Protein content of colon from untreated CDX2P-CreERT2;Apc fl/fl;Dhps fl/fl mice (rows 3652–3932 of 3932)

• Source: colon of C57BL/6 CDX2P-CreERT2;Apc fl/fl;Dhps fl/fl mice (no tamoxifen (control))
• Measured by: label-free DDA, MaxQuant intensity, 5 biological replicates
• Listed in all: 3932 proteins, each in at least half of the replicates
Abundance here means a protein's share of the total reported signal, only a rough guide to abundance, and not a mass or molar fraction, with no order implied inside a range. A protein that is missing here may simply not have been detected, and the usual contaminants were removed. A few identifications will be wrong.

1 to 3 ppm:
Symbol,Description
Ablim1,Actin-binding LIM protein 1
Ace,Angiotensin-converting enzyme
Adamdec1,ADAM DEC1
Anapc1,Anaphase-promoting complex subunit 1
Ankrd28/Ankrd44,Serine/threonine-protein phosphatase 6 regulatory ankyrin repeat subunit A
Arid1a,AT-rich interactive domain-containing protein 1A
Armh3,Armadillo-like helical domain-containing protein 3
Atg4b,Cysteine protease ATG4B
Bcs1l,Mitochondrial chaperone BCS1
Casq2,Calsequestrin-2
Cdk9,Cyclin-dependent kinase 9
Cfap20,Cilia- and flagella-associated protein 20
Chp2,Calcineurin B homologous protein 2
Clcc1,Chloride channel CLIC-like protein 1
Cnot7,CCR4-NOT transcription complex subunit 7
Ctdp1,RNA polymerase II subunit A C-terminal domain phosphatase
Cyp4b1,Cytochrome P450 4B1
Cyria,CYFIP-related Rac1 interactor A
Dbr1,Lariat debranching enzyme
Dhx30,ATP-dependent RNA helicase DHX30
Dip2b,Disco-interacting protein 2 homolog B
Dnaja4,DnaJ homolog subfamily A member 4
Dock5,Dedicator of cytokinesis protein 5
Elp3,Elongator complex protein 3
Enah,Protein enabled homolog
Esrp2,Epithelial splicing regulatory protein 2
Esrra,Steroid hormone receptor ERR1
Exosc2,Exosome complex component RRP4
Farp2,"FERM, ARHGEF and pleckstrin domain-containing protein 2"
Fastkd5,"FAST kinase domain-containing protein 5, mitochondrial"
Galc,Galactocerebrosidase
Galnt2,Polypeptide N-acetylgalactosaminyltransferase 2
Gpr89,Golgi pH regulator
Grsf1,G-rich sequence factor 1
Grwd1,Glutamate-rich WD repeat-containing protein 1
Heatr6,HEAT repeat-containing protein 6
Hmg20a,High mobility group protein 20A
Ikbip,Inhibitor of nuclear factor kappa-B kinase-interacting protein
Inf2,Inverted formin-2
Ints2,Integrator complex subunit 2
Irf6,Interferon regulatory factor 6
Ivns1abp,Influenza virus NS1A-binding protein homolog
Keap1,Kelch-like ECH-associated protein 1
Lig3,DNA ligase 3
Lnpk,Endoplasmic reticulum junction formation protein lunapark
Lpar1,Lysophosphatidic acid receptor 1
Mars2,"Methionine--tRNA ligase, mitochondrial"
Mcmbp,Mini-chromosome maintenance complex-binding protein
Mre11,Double-strand break repair protein MRE11
Mrpl1,Large ribosomal subunit protein uL1m
Myo9b,Unconventional myosin-IXb
Ncald,Neurocalcin-delta
Ncapd3,Condensin-2 complex subunit D3
Nid2,Nidogen-2
Nlrc4,NLR family CARD domain-containing protein 4
Nol11,Nucleolar protein 11
Parl,"Presenilin-associated rhomboid-like protein, mitochondrial"
Parvb,Beta-parvin
Pcid2,PCI domain-containing protein 2
Pde2a,"cGMP-dependent 3',5'-cyclic phosphodiesterase"
Pde4dip,Myomegalin
Pfdn5,Prefoldin subunit 5
Pgghg,Protein-glucosylgalactosylhydroxylysine glucosidase
Pla2g4c,Cytosolic phospholipase A2 gamma
Plek2,Pleckstrin-2
Pnlip,Pancreatic triacylglycerol lipase
Pnpla6,Patatin-like phospholipase domain-containing protein 6
Ppp1r10,Serine/threonine-protein phosphatase 1 regulatory subunit 10
Prim2,DNA primase large subunit
Ptk6,Protein-tyrosine kinase 6
Ptpn12,Tyrosine-protein phosphatase non-receptor type 12
Ptpn23,Tyrosine-protein phosphatase non-receptor type 23
Rap2b,Ras-related protein Rap-2b
Rbbp5,Retinoblastoma-binding protein 5
Rbm27,RNA-binding protein 27
Rep15,Rab15 effector protein
Rnaseh2a,Ribonuclease H2 subunit A
Rpl7l1,Large ribosomal subunit protein uL30-like 1
Rpp25l,Ribonuclease P protein subunit p25-like protein
Saal1,Protein SAAL1
Sbk2,Serine/threonine-protein kinase SBK2
Serpinf1,Pigment epithelium-derived factor
Slc25a51,Mitochondrial nicotinamide adenine dinucleotide transporter SLC25A51
Slc27a2,Long-chain fatty acid transport protein 2
Sntb1,Beta-1-syntrophin
Stat2,Signal transducer and activator of transcription 2
Stfa1,Stefin-1
Sts,Steryl-sulfatase
Thbd,Thrombomodulin
Tia1,Cytotoxic granule associated RNA binding protein TIA1
Tlr3,Toll-like receptor 3
Tmem38a,Trimeric intracellular cation channel type A
Trim3,Tripartite motif-containing protein 3
Trmt5,tRNA (guanine(37)-N(1))-methyltransferase
Ttc7a,Tetratricopeptide repeat protein 7A
Ubap2,Ubiquitin-associated protein 2
Ube3a,Ubiquitin-protein ligase E3A
Ube4b,Ubiquitin conjugation factor E4 B
Ubxn7,UBX domain-containing protein 7
Ufsp2,Ufm1-specific protease 2
Usp19,Ubiquitin carboxyl-terminal hydrolase 19
Utp20,Small subunit processome component 20 homolog
Utp3,Something about silencing protein 10
Vps33a,Vacuolar protein sorting-associated protein 33A
Wdr12,Ribosome biogenesis protein WDR12
Zfr,Zinc finger RNA-binding protein

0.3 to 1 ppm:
Symbol,Description
Abcb8,Mitochondrial potassium channel ATP-binding subunit
Agfg2,Arf-GAP domain and FG repeat-containing protein 2
Akap9,A-kinase anchor protein 9
Alg9,"Alpha-1,2-mannosyltransferase ALG9"
Angel2,Protein angel homolog 2
Ankrd17,Ankyrin repeat domain-containing protein 17
Anks1a,Ankyrin repeat and SAM domain-containing protein 1A
Arfgap1,ADP-ribosylation factor GTPase-activating protein 1
Arhgap18,Rho GTPase-activating protein 18
Arid1b,AT-rich interactive domain-containing protein 1B
Arvcf,Splicing regulator ARVCF
Atp6v1f,V-type proton ATPase subunit F
Bad,Bcl2-associated agonist of cell death
Bcap29,B-cell receptor-associated protein 29
Btk,Tyrosine-protein kinase BTK
Ccnt1,Cyclin-T1
Cdc42bpg,Serine/threonine-protein kinase MRCK gamma
Cebpz,CCAAT/enhancer-binding protein zeta
Cers5,Ceramide synthase 5
Cfi,Complement factor I
Chmp7,Charged multivesicular body protein 7
Cog4,Conserved oligomeric Golgi complex subunit 4
Cog8,Conserved oligomeric Golgi complex subunit 8
Coq8a,"Atypical kinase COQ8A, mitochondrial"
Cpsf2,Cleavage and polyadenylation specificity factor subunit 2
Ctnnal1,Alpha-catulin
Cyp27a1,"Sterol 26-hydroxylase, mitochondrial"
Daglb,Diacylglycerol lipase-beta
Dennd2d,DENN domain-containing protein 2D
Dhodh,"Dihydroorotate dehydrogenase (quinone), mitochondrial"
Dido1,Death-inducer obliterator 1
Dnajc17,DnaJ homolog subfamily C member 17
Dnajc19,Mitochondrial import inner membrane translocase subunit TIM14
Dock8,Dedicator of cytokinesis protein 8
Dpy30,Protein dpy-30 homolog
Ecsit,"Evolutionarily conserved signaling intermediate in Toll pathway, mitochondrial"
Elac2,Zinc phosphodiesterase ELAC protein 2
Exoc6b,Exocyst complex component 6B
Fbn1,Fibrillin-1
Foxp1,Forkhead box protein P1
Fyco1,FYVE and coiled-coil domain-containing protein 1
Gatb,"Glutamyl-tRNA(Gln) amidotransferase subunit B, mitochondrial"
Ggt6,Glutathione hydrolase 6
Gsdma,Gasdermin-A
Hbs1l,HBS1-like protein
Hdgfl2,Hepatoma-derived growth factor-related protein 2
Hectd1,E3 ubiquitin-protein ligase HECTD1
Hhatl,Protein-cysteine N-palmitoyltransferase HHAT-like protein
Hltf,Helicase-like transcription factor
Hoga1,"4-hydroxy-2-oxoglutarate aldolase, mitochondrial"
Htatsf1,17S U2 SnRNP complex component HTATSF1
Ifit3,Interferon-induced protein with tetratricopeptide repeats 3
Ikbkb,Inhibitor of nuclear factor kappa-B kinase subunit beta
Ints14,Integrator complex subunit 14
Irf4,Interferon regulatory factor 4
Itih3,Inter-alpha-trypsin inhibitor heavy chain H3
Kat7,Histone acetyltransferase KAT7
Kdm3b,Lysine-specific demethylase 3B
Khnyn,Protein KHNYN
Kif3b,Kinesin-like protein KIF3B
Kti12,Protein KTI12 homolog
Lacc1,Purine nucleoside phosphorylase LACC1
Lemd3,Inner nuclear membrane protein Man1
Llph,Protein LLP homolog
Mbd3,Methyl-CpG-binding domain protein 3
Med24,Mediator of RNA polymerase II transcription subunit 24
Mgat5,"Alpha-1,6-mannosylglycoprotein 6-beta-N-acetylglucosaminyltransferase A"
Morf4l1,Mortality factor 4-like protein 1
Mpp7,MAGUK p55 subfamily member 7
Mrc2,C-type mannose receptor 2
Mrs2,"Magnesium transporter MRS2 homolog, mitochondrial"
Mtmr6,"Phosphatidylinositol-3,5-bisphosphate 3-phosphatase MTMR6"
Myot,Myotilin
Nbeal2,Neurobeachin-like protein 2
Nf1,Neurofibromin
Ngef,Ephexin-1
Nifk,MKI67 FHA domain-interacting nucleolar phosphoprotein
Nmt2,Glycylpeptide N-tetradecanoyltransferase 2
Nol10,Nucleolar protein 10
Ogfod1,Prolyl 3-hydroxylase OGFOD1
Os9,Protein OS-9
Pak1ip1,p21-activated protein kinase-interacting protein 1
Parvg,Gamma-parvin
Pbrm1,Protein polybromo-1
Pex6,Peroxisomal ATPase PEX6
Phf6,PHD finger protein 6
Phkb,Phosphorylase b kinase regulatory subunit beta
Ppp2r1b,Serine/threonine-protein phosphatase 2A 65 kDa regulatory subunit A beta isoform
Ppp4r3b,Serine/threonine-protein phosphatase 4 regulatory subunit 3B
Psen1/Psen2,Presenilin-1
Rbm15,RNA-binding protein 15
Rcsd1,CapZ-interacting protein
Rdh14,Retinol dehydrogenase 14
Rfc2,Replication factor C subunit 2
Rfc3,Replication factor C subunit 3
Rint1,RAD50-interacting protein 1
Rpa3,Replication protein A 14 kDa subunit
Rrp1,Ribosomal RNA processing protein 1 homolog A
Rrp9,U3 small nucleolar RNA-interacting protein 2
Rtf2,Replication termination factor 2
Sbf1,Myotubularin-related protein 5
Sbf2,Myotubularin-related protein 13
Sccpdh,Saccharopine dehydrogenase-like oxidoreductase
Scyl3,Protein-associating with the carboxyl-terminal domain of ezrin
Slc35a2,UDP-galactose translocator
Slc35f6,Solute carrier family 35 member F6
Slc50a1,Sugar transporter SWEET1
Slpi,Antileukoproteinase
Smarcad1,SWI/SNF-related matrix-associated actin-dependent regulator of chromatin subfamily A containing DEAD/H box 1
Smchd1,Structural maintenance of chromosomes flexible hinge domain-containing protein 1
Smg1,Serine/threonine-protein kinase SMG1
Smyd1,Histone-lysine N-methyltransferase Smyd1
Sntg2,Gamma-2-syntrophin
Srbd1,S1 RNA-binding domain-containing protein 1
Srgap2/Srgap1,SLIT-ROBO Rho GTPase-activating protein 2
Ssu72,RNA polymerase II subunit A C-terminal domain phosphatase SSU72
Stk11ip,Serine/threonine-protein kinase 11-interacting protein
Strn4,Striatin-4
Stx16,Syntaxin-16
Szt2,KICSTOR complex protein SZT2
Tbce,Tubulin-specific chaperone E
Tbl3,Transducin beta-like protein 3
Tdrd3,Tudor domain-containing protein 3
Tgm4,Protein-glutamine gamma-glutamyltransferase 4
Thoc5,THO complex subunit 5 homolog
Tmem168,Transmembrane protein 168
Tmem176b,Transmembrane protein 176B
Trabd,TraB domain-containing protein
Trmt6,tRNA (adenine(58)-N(1))-methyltransferase non-catalytic subunit TRM6
Tsr1,Pre-rRNA-processing protein TSR1 homolog
Ube4a,Ubiquitin conjugation factor E4 A
Ubxn4,UBX domain-containing protein 4
Uhrf2,E3 ubiquitin-protein ligase UHRF2
Usp34,Ubiquitin carboxyl-terminal hydrolase 34
Utp15,U3 small nucleolar RNA-associated protein 15 homolog
Utp4,U3 small nucleolar RNA-associated protein 4 homolog
Vps51,Vacuolar protein sorting-associated protein 51 homolog
Washc5,WASH complex subunit 5
Wdfy4,WD repeat- and FYVE domain-containing protein 4
Wtap,Pre-mRNA-splicing regulator WTAP
Wwp2,NEDD4-like E3 ubiquitin-protein ligase WWP2
Zc3h13,Zinc finger CCCH domain-containing protein 13
Zc3h18,Zinc finger CCCH domain-containing protein 18
Zc3h4,Zinc finger CCCH domain-containing protein 4

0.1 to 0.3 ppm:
Gene,Protein name
Arfgef3,Brefeldin A-inhibited guanine nucleotide-exchange protein 3
Armc8,Armadillo repeat-containing protein 8
Cdk13,Cyclin-dependent kinase 13
Cers4,Ceramide synthase 4
Clasp2,CLIP-associating protein 2
Dhps,Deoxyhypusine synthase
Dnaaf5,Dynein axonemal assembly factor 5
Dock10,Dedicator of cytokinesis protein 10
Fbxo38,F-box only protein 38
Kpna1,Importin subunit alpha-5
Mdc1,Mediator of DNA damage checkpoint protein 1
Ncaph,Condensin complex subunit 2
Nsun5,28S rRNA (cytosine-C(5))-methyltransferase
Nubp1,Cytosolic Fe-S cluster assembly factor NUBP1
Pdss1,All trans-polyprenyl-diphosphate synthase PDSS1
Prkd2,Serine/threonine-protein kinase D2
Pter,N-acetyltaurine hydrolase
Ralgapa2,Ral GTPase-activating protein subunit alpha-2
Rnf20,E3 ubiquitin-protein ligase BRE1A
Serpina6,Corticosteroid-binding globulin
Stag1,Cohesin subunit SA-1
Styk1,Tyrosine-protein kinase STYK1
Telo2,Telomere length regulation protein TEL2 homolog
Tmem135,Transmembrane protein 135
Uck2,Uridine-cytidine kinase 2
Urb1,Nucleolar pre-ribosomal-associated protein 1
Vps11,Vacuolar protein sorting-associated protein 11 homolog
Xpo6,Exportin-6

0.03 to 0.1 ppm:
Gene,Protein
Kif15,Kinesin-like protein KIF15
Rreb1,Ras-responsive element-binding protein 1
Zfp36l1,mRNA decay activator protein ZFP36L1